# ncaph – Condensin complex subunit 2, Danio rerio [A1L231]

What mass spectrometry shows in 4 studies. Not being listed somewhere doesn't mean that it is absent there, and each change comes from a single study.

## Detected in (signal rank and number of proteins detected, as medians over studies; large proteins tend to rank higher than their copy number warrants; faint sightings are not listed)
  embryo | rank 1700 of 3800 (1 study)
  PAC2 cells | rank 2300 of 6400 (1 study)
  sperm | rank 3100 of 4700 (1 study)
  larval trunk | rank 4100 of 6800 (1 study)

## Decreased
  zebrafish PAC2 embryonic cell line cultured cells | day 14 (stationary phase) vs day 8 (exponential phase) | 2.3x (n=4)
  zebrafish PAC2 embryonic cell line cultured cells | day 28 (late stationary phase) vs day 4 (early exponential phase) | 4.5x (n=3)
  zebrafish PAC2 embryonic cell line cultured cells | day 18 (early stationary phase) vs day 7 (mid-exponential phase) | 4.3x (n=3)